# Gcdh Glutaryl-CoA dehydrogenase mitochondrial, Mesocricetus auratus

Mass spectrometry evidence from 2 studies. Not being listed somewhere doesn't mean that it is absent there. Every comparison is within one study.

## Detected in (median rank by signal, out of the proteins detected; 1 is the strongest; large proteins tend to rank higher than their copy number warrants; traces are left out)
  BHK-21 cells [no. 830 of 7000 (1 study)]
  inferior colliculus [no. 1200 of 5000 (1 study)]

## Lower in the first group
  4 °C cold exposure vs 37 °C, in hamster BHK-21 fibroblast cells: 1.6x (n=4)